bcat2, Branched-chain-amino-acid aminotransferase in Xenopus tropicalis

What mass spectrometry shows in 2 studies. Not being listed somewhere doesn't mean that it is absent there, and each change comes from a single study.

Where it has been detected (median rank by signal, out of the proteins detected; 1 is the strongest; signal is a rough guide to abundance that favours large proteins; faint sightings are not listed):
toe tip	no. 400 of 2300 (1 study)
back skin	no. 560 of 2100 (1 study)
toe tip with claw	no. 1000 of 2100 (1 study)

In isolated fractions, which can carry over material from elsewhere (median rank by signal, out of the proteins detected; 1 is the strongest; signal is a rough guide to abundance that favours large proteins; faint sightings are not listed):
skin, stratum corneum	no. 260 of 1200 (1 study)

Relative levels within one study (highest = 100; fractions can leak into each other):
toe tip 100, back skin 72, toe tip with claw 21

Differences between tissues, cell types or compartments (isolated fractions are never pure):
Xenopus tropicalis; clawed inner toe tips vs back skin: 3.3× lower (n=3)